== ALDH3A1 (Aldehyde dehydrogenase), Macaca mulatta ==

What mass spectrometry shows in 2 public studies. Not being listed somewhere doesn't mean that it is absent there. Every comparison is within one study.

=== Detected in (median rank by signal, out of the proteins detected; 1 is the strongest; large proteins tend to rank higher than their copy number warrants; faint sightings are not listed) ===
- stomach; no. 320 of 6600 (1 study)
- liver; no. 660 of 4900 (1 study)
- kidney; no. 900 of 5900 (1 study)
- adrenal gland; no. 1300 of 7100 (1 study)
- heart; no. 1000 of 3300 (1 study)
- cecum; no. 1800 of 6500 (1 study)
- thyroid gland; no. 1800 of 5000 (1 study)
- ovary; no. 1900 of 4400 (1 study)
- aortic arch; no. 2100 of 4800 (1 study)
- femoral artery; no. 1900 of 3500 (1 study)
- duodenum; no. 2600 of 5900 (1 study)
- ileocecum; no. 2500 of 5300 (1 study)
- hippocampus; no. 2600 of 5800 (1 study)
- supramarginal gyrus; no. 2800 of 6200 (1 study)
- carotid artery; no. 2500 of 4500 (1 study)
- superior temporal gyrus; no. 3100 of 6000 (1 study)
- uterus; no. 2800 of 4800 (1 study)

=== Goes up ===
- gestation day 110 vs day 85 — albumin-depleted amniotic fluid from pregnant rhesus macaques — 3.9x (n=7)
- gestation day 135 vs day 85 — albumin-depleted amniotic fluid from pregnant rhesus macaques — 6.4x (n=7)